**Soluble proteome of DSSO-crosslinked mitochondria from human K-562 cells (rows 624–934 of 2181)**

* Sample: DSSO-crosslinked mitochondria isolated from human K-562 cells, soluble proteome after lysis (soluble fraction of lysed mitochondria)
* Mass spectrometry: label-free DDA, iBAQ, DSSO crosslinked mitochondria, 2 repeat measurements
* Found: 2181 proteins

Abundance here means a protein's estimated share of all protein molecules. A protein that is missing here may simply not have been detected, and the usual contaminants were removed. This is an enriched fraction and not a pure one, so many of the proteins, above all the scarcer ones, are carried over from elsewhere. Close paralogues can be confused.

| symbol | protein id | amount (ppm) |
| --- | --- | --- |
| LAMTOR5 | O43504 | 150 |
| TIMM17A | Q99595 | 150 |
| SOD1 | P00441 | 150 |
| ELOVL5 | Q9NYP7 | 150 |
| COA3 | Q9Y2R0 | 150 |
| MLEC | Q14165 | 150 |
| DDX28 | Q9NUL7 | 150 |
| REEP5 | Q00765 | 150 |
| RAB10 | P61026 | 150 |
| DGUOK | Q16854 | 150 |
| PA2G4 | Q9UQ80 | 150 |
| VKORC1L1 | Q8N0U8 | 150 |
| NSUN4 | Q96CB9 | 150 |
| TMEM256 | Q8N2U0 | 150 |
| CUTA | O60888 | 150 |
| SRPRA | P08240 | 150 |
| IFITM3 | Q01628 | 150 |
| LYPLAL1 | Q5VWZ2 | 140 |
| CTSA | P10619 | 140 |
| PRDX2 | P32119 | 140 |
| SVIP | Q8NHG7 | 140 |
| SPTLC1 | O15269 | 140 |
| TIMM23 | O14925 | 140 |
| PTCD1 | O75127 | 140 |
| ELOVL1 | Q9BW60 | 140 |
| CYP51A1 | Q16850 | 140 |
| FLOT2 | Q14254 | 140 |
| FDFT1 | P37268 | 140 |
| VIM | P08670 | 140 |
| GLRX5 | Q86SX6 | 140 |
| GATB | O75879 | 140 |
| C19orf25 | Q9UFG5 | 140 |
| AUP1 | Q9Y679 | 140 |
| YWHAZ | P63104 | 140 |
| RPL23 | P62829 | 140 |
| ATPAF1 | Q5TC12 | 140 |
| NHERF1 | O14745 | 140 |
| EEF2 | P13639 | 140 |
| CMPK2 | Q5EBM0 | 140 |
| EARS2 | Q5JPH6 | 140 |
| NDUFA8 | P51970 | 140 |
| COQ8A | Q8NI60 | 140 |
| EMC6 | Q9BV81 | 140 |
| PLBD2 | Q8NHP8 | 140 |
| NT5DC2 | Q9H857 | 140 |
| NDUFC2/NDUFC2-KCTD14 | O95298 | 140 |
| TIMM8B | Q9Y5J9 | 140 |
| KTN1 | Q86UP2 | 140 |
| ALDH6A1 | Q02252 | 140 |
| BAG2 | O95816 | 130 |
| HARS2 | P49590 | 130 |
| TMED9 | Q9BVK6 | 130 |
| RAB2A/RAB2B | P61019 | 130 |
| TMED7 | Q9Y3B3 | 130 |
| B2M | P61769 | 130 |
| MTERF3 | Q96E29 | 130 |
| MRPL50 | Q8N5N7 | 130 |
| MTPAP | Q9NVV4 | 130 |
| SEC62 | Q99442 | 130 |
| CBR4 | Q8N4T8 | 130 |
| LAMP1 | P11279 | 130 |
| NRAS | P01111 | 130 |
| MTIF2 | P46199 | 130 |
| MRPS11 | P82912 | 130 |
| DIABLO | Q9NR28 | 130 |
| COX7A2L | O14548 | 130 |
| PIP5K1A/PIPSL | Q99755 | 130 |
| STOM | P27105 | 120 |
| UBE2G2 | P60604 | 120 |
| DYNLL1/DYNLL2 | P63167 | 120 |
| NDUFS2 | O75306 | 120 |
| TXN2 | Q99757 | 120 |
| MRPL40 | Q9NQ50 | 120 |
| EMC1 | Q8N766 | 120 |
| MCAT | Q8IVS2 | 120 |
| NDUFB10 | O96000 | 120 |
| PITRM1 | Q5JRX3 | 120 |
| MPC1 | Q9Y5U8 | 120 |
| CLIC1 | O00299 | 120 |
| DHCR7 | Q9UBM7 | 120 |
| RPUSD3 | Q6P087 | 120 |
| COQ9 | O75208 | 120 |
| PTGES2 | Q9H7Z7 | 120 |
| BCKDHB | P21953 | 120 |
| PCBP1 | Q15365 | 120 |
| NDUFB5 | O43674 | 120 |
| NDUFB11 | Q9NX14 | 120 |
| PRDX6 | P30041 | 120 |
| TRUB2 | O95900 | 120 |
| NDUFS4 | O43181 | 120 |
| ARL2 | P36404 | 120 |
| ALDH5A1 | P51649 | 120 |
| CRELD2 | Q6UXH1 | 120 |
| TOR1B | O14657 | 120 |
| EZR | P15311 | 120 |
| FAM162A | Q96A26 | 120 |
| LAMTOR1 | Q6IAA8 | 120 |
| HSP90AA1 | P07900 | 120 |
| DBT | P11182 | 120 |
| HMGB1/HMGB1P1 | P09429 | 120 |
| EMC4 | Q5J8M3 | 120 |
| YIPF4 | Q9BSR8 | 120 |
| PTMA | P06454 | 110 |
| TPP1 | O14773 | 110 |
| NDUFA13 | Q9P0J0 | 110 |
| HMOX2 | P30519 | 110 |
| TMED4 | Q7Z7H5 | 110 |
| CST3 | P01034 | 110 |
| RAB14 | P61106 | 110 |
| VAMP7 | P51809 | 110 |
| CYB5R3 | P00387 | 110 |
| SPN | P16150 | 110 |
| NAPA | P54920 | 110 |
| COQ5 | Q5HYK3 | 110 |
| FMC1 | Q96HJ9 | 110 |
| FIS1 | Q9Y3D6 | 110 |
| ATP6V0C | P27449 | 110 |
| NCL | P19338 | 110 |
| REEP6 | Q96HR9 | 110 |
| ABHD10 | Q9NUJ1 | 110 |
| PON2 | Q15165 | 110 |
| GYPA | P02724 | 110 |
| CDK1 | P06493 | 110 |
| CORO1C | Q9ULV4 | 110 |
| EPB41L3 | Q9Y2J2 | 110 |
| CMC1 | Q7Z7K0 | 110 |
| FLOT1 | O75955 | 110 |
| EMC2 | Q15006 | 110 |
| MGST1 | P10620 | 110 |
| GLA | P06280 | 110 |
| MARS2 | Q96GW9 | 110 |
| SIL1 | Q9H173 | 100 |
| RABL3 | Q5HYI8 | 100 |
| MACROD1 | Q9BQ69 | 100 |
| NDUFAF4 | Q9P032 | 100 |
| CLPTM1 | O96005 | 100 |
| BCKDHA | P12694 | 100 |
| C8orf82 | Q6P1X6 | 100 |
| TIMM21 | Q9BVV7 | 100 |
| EMC8 | O43402 | 100 |
| RPUSD4 | Q96CM3 | 100 |
| ACADSB | P45954 | 100 |
| TOMM7 | Q9P0U1 | 100 |
| DAD1 | P61803 | 100 |
| LYN | P07948 | 100 |
| TMEM9 | Q9P0T7 | 100 |
| HS2ST1 | Q7LGA3 | 100 |
| MRPL27 | Q9P0M9 | 100 |
| SDHAF3 | Q9NRP4 | 99 |
| EIF4A1 | P60842 | 99 |
| KARS1 | Q15046 | 99 |
| NDUFA7 | O95182 | 99 |
| CD47 | Q08722 | 99 |
| GRN | P28799 | 98 |
| GP1BB | P13224 | 98 |
| ANXA6 | P08133 | 98 |
| SEPTIN2 | Q15019 | 98 |
| SACM1L | Q9NTJ5 | 98 |
| PGRMC2 | O15173 | 97 |
| CLTA | P09496 | 96 |
| FSCN1 | Q16658 | 96 |
| HSPA1A/HSPA1B | P0DMV8 | 96 |
| PRXL2A | Q9BRX8 | 95 |
| TMSB4X | P62328 | 95 |
| SLC25A24 | Q6NUK1 | 95 |
| GHITM | Q9H3K2 | 94 |
| SLC25A11 | Q02978 | 94 |
| RPS27/RPS27L | P42677 | 94 |
| EEF1G | P26641 | 94 |
| ATP6V1A | P38606 | 93 |
| ROMO1 | P60602 | 93 |
| HDHD3 | Q9BSH5 | 92 |
| PABPC1/PABPC3 | P11940 | 92 |
| NISCH | Q9Y2I1 | 92 |
| PDPR | Q8NCN5 | 92 |
| EEF1B2 | P24534 | 91 |
| MPDU1 | O75352 | 91 |
| ABHD11 | Q8NFV4 | 91 |
| SKP1 | P63208 | 91 |
| SRSF3 | P84103 | 90 |
| NOA1 | Q8NC60 | 90 |
| HSD17B8 | Q92506 | 90 |
| TST | Q16762 | 89 |
| SPTBN1 | Q01082 | 89 |
| VAMP3 | Q15836 | 89 |
| AP2M1 | Q96CW1 | 87 |
| VAPB | O95292 | 87 |
| PCCB | P05166 | 87 |
| IGF2BP1 | Q9NZI8 | 87 |
| MRPS30 | Q9NP92 | 87 |
| GNS | P15586 | 87 |
| RPS5 | P46782 | 87 |
| SEPTIN9 | Q9UHD8 | 86 |
| MIPEP | Q99797 | 86 |
| FAM3C | Q92520 | 86 |
| RACK1 | P63244 | 86 |
| XPNPEP3 | Q9NQH7 | 86 |
| VBP1 | P61758 | 85 |
| UFL1 | O94874 | 85 |
| SND1 | Q7KZF4 | 85 |
| SEC61A1 | P61619 | 85 |
| FASTKD5 | Q7L8L6 | 85 |
| HNRNPA1/HNRNPA1L3/HNRNPA1L2 | P09651 | 85 |
| GALNT7 | Q86SF2 | 84 |
| MCCC1 | Q96RQ3 | 84 |
| SSR2 | P43308 | 83 |
| MAGT1 | Q9H0U3 | 83 |
| AGA | P20933 | 83 |
| CDK5RAP1 | Q96SZ6 | 83 |
| ATP6V1G1 | O75348 | 83 |
| ATPAF2 | Q8N5M1 | 83 |
| TWSG1 | Q9GZX9 | 83 |
| DPM3 | Q9P2X0 | 83 |
| ISCA2 | Q86U28 | 82 |
| PKM | P14618 | 82 |
| ACP5 | P13686 | 82 |
| TIMP1 | P01033 | 82 |
| TMUB1 | Q9BVT8 | 81 |
| FUCA2 | Q9BTY2 | 81 |
| PCYOX1 | Q9UHG3 | 81 |
| PDE12 | Q6L8Q7 | 81 |
| ELAC2 | Q9BQ52 | 80 |
| ACAD8 | Q9UKU7 | 80 |
| STMN1 | P16949 | 80 |
| MCUR1 | Q96AQ8 | 80 |
| NDUFA2 | O43678 | 79 |
| ATP6V1F | Q16864 | 79 |
| UQCR10 | Q9UDW1 | 79 |
| UQCRQ | O14949 | 79 |
| CPOX | P36551 | 79 |
| CCT3 | P49368 | 79 |
| TPD52L2 | O43399 | 79 |
| WARS2 | Q9UGM6 | 78 |
| NSF | P46459 | 78 |
| OPA1 | O60313 | 78 |
| DHTKD1 | Q96HY7 | 78 |
| COLEC11 | Q9BWP8 | 78 |
| YBX1 | P67809 | 77 |
| PALS2 | Q9NZW5 | 77 |
| RARS2 | Q5T160 | 77 |
| STX3 | Q13277 | 77 |
| PARS2 | Q7L3T8 | 77 |
| ARL8B | Q9NVJ2 | 76 |
| HDHD5 | Q9BXW7 | 75 |
| NAGA | P17050 | 75 |
| GNG12 | Q9UBI6 | 75 |
| NMU | P48645 | 75 |
| PPP1CA | P62136 | 75 |
| TSPAN13 | O95857 | 74 |
| SCCPDH | Q8NBX0 | 74 |
| AP3B1 | O00203 | 74 |
| HNRNPA2B1 | P22626 | 74 |
| MYH10 | P35580 | 73 |
| FAF2 | Q96CS3 | 73 |
| MPC2 | O95563 | 73 |
| GRPEL2 | Q8TAA5 | 73 |
| LYRM2 | Q9NU23 | 73 |
| CNP | P09543 | 72 |
| MACROH2A1 | O75367 | 72 |
| PDIA5 | Q14554 | 72 |
| PRKAR1A | P10644 | 72 |
| RPS28 | P62857 | 72 |
| MRPL54 | Q6P161 | 71 |
| MRPL35 | Q9NZE8 | 71 |
| DIPK2A | Q8NDZ4 | 71 |
| ITGB1 | P05556 | 70 |
| CCT2 | P78371 | 70 |
| EEF1D | P29692 | 69 |
| AP2A1 | O95782 | 69 |
| DTYMK | P23919 | 69 |
| SEC11A | P67812 | 68 |
| CCT6A | P40227 | 68 |
| STX7 | O15400 | 67 |
| PAICS | P22234 | 67 |
| AGPAT1 | Q99943 | 67 |
| HSPA6/HSPA7 | P17066 | 67 |
| OXNAD1 | Q96HP4 | 67 |
| SCFD1 | Q8WVM8 | 67 |
| MYH9 | P35579 | 66 |
| PTRH2 | Q9Y3E5 | 66 |
| THG1L | Q9NWX6 | 66 |
| TMBIM6 | P55061 | 66 |
| RAB1B | Q9H0U4 | 66 |
| AP2B1 | P63010 | 66 |
| TIMM10B | Q9Y5J6 | 66 |
| RRAS2 | P62070 | 65 |
| NDUFA9 | Q16795 | 65 |
| ALDH4A1 | P30038 | 65 |
| DDRGK1 | Q96HY6 | 65 |
| SLC16A1 | P53985 | 65 |
| FKBP9 | O95302 | 64 |
| PPA1 | Q15181 | 64 |
| NLN | Q9BYT8 | 64 |
| L2HGDH | Q9H9P8 | 64 |
| PRORP | O15091 | 64 |
| PIGT | Q969N2 | 63 |
| PYURF | Q96I23 | 63 |
| HM13 | Q8TCT9 | 63 |
| COLGALT2 | Q8IYK4 | 63 |
| TMX2 | Q9Y320 | 63 |
| MAIP1 | Q8WWC4 | 63 |
| MDH1 | P40925 | 63 |
| ACAD9 | Q9H845 | 63 |
| MIX23 | Q4VC31 | 62 |
| NDUFS3 | O75489 | 62 |
| GOSR2 | O14653 | 62 |
| MTX1 | Q13505 | 61 |
| POGLUT2 | Q6UW63 | 61 |
| RPS17 | P08708 | 60 |
| DNAJB1 | P25685 | 60 |
| CCT7 | Q99832 | 60 |